## gamma-Muricholic acid

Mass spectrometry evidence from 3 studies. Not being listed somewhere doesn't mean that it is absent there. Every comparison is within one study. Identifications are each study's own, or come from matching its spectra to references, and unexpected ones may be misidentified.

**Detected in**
- blood plasma (Homo sapiens): 1 study
- feces (Homo sapiens): 1 study
- liver (Mus musculus): 1 study